## Cystathionine beta-synthase (CBS), Bos taurus

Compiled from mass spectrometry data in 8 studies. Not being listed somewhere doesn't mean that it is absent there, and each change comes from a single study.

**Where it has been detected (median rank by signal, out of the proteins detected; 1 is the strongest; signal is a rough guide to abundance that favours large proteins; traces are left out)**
  kidney	no. 1000 of 5200 (1 study)
  submandibular gland	no. 1000 of 3100 (1 study)
  oocytes	no. 550 of 840 (1 study)
  MDBK cells	no. 1200 of 3100 (1 study)
  MDBK cells (Bos taurus with Caprine alphaherpesvirus 1)	no. 1200 of 3100 (1 study)
  rumen epithelium	no. 1400 of 3000 (1 study)
  anterior pituitary	no. 1700 of 3800 (1 study)
  arcuate nucleus	no. 2400 of 4300 (1 study)

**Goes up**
  peripheral blood lymphocytes of cows whose calves had bovine neonatal pancytopenia (immune deviant phenotype); pokeweed mitogen (48 h) vs unstimulated, in BNP immune deviant cows: 19-fold (n=2)